## Neurospora crassa mrp4 Small ribosomal subunit protein uS2m

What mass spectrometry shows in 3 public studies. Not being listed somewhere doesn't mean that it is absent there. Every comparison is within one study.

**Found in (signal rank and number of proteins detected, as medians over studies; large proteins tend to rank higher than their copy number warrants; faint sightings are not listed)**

• cultured cells | #1000 of 3200 (2 studies, 660 to 1400)
• mycelium | #1600 of 3600 (1 study)
• conidia | #1800 of 3600 (1 study)